**Dot1l (Histone-lysine N-methyltransferase, H3 lysine-79 specific), Rattus norvegicus [D3ZCP0]**

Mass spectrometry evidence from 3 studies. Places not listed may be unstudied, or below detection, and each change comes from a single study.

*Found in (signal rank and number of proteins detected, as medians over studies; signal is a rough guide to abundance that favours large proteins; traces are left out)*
• spermatids: #1000 of 4200 (1 study)
• spermatocytes: #1300 of 4300 (1 study)
• heart primordium: #1900 of 7200 (1 study)
• primitive heart tube: #3200 of 7100 (1 study)

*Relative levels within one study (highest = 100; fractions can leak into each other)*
• fractions of INS-1E cells: nucleus 100, membranes 18, whole 9

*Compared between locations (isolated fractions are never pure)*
• Rattus norvegicus INS-1E cells | nucleus vs total lysate | 9.7× higher (n=3)